**RNP (RRM RNA binding domain) containing (rnp-2) in Caenorhabditis elegans [Q21322]**

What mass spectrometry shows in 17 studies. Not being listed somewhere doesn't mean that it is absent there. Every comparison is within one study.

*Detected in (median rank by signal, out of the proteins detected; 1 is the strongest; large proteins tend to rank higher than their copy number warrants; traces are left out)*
whole animal	rank 1800 of 5000 (3 studies, 1600 to 2900)
whole body	rank 1900 of 5100 (4 studies, 1400 to 2100)
gonad	rank 1400 of 2700 (1 study)
young adult	rank 2100 of 5200 (2 studies, 1500 to 2700)
dauer larva	rank 2000 of 3100 (1 study)
whole organism	rank 2500 of 4500 (3 studies, 2100 to 3000)

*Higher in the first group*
UV-B (60 mJ/cm2, 6 h) vs mock treatment — whole L1 larvae of Caenorhabditis elegans (wild type N2) — 1.6x (n=5)
day 6 vs day 0, wild type — insoluble protein aggregates from Caenorhabditis elegans — 1.7x (n=3)

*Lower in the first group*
added Sip1 vs no added chaperone — insoluble fraction of lysate from non-synchronized hsp-17 deletion Caenorhabditis elegans heated at 37 °C — 1.6x (n=4)

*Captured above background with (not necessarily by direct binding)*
UV-crosslinked vs non-crosslinked oligo(dT) capture, wild type — oligo(dT) pull-downs from young adult wild-type Caenorhabditis elegans worms — quantified only in WT crosslinked (n=2)
UV-crosslinked vs non-crosslinked oligo(dT) capture, vhl-1(ok161) mutant — oligo(dT) pull-downs from young adult vhl-1(ok161) mutant Caenorhabditis elegans worms — quantified only in vhl-1 crosslinked (n=2)

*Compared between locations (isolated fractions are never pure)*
gonad vs intestine, tissue pooled from five worms — Caenorhabditis elegans — 2.5x higher (n=4)